# Streptomyces coelicolor SCO7286 – Oxidoreducatse

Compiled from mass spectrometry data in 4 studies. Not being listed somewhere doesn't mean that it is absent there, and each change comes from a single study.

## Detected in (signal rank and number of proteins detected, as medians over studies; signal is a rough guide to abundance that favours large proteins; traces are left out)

  cultured cells [no. 440 of 1900 (4 studies, 370 to 750)]

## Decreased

  strain 2H1I vs wild type, in Streptomyces coelicolor colonies grown on SFM agar: 12x (n=3)
  strain 9H1B vs wild type, in Streptomyces coelicolor colonies grown on SFM agar: quantified only in Wild type (n=3)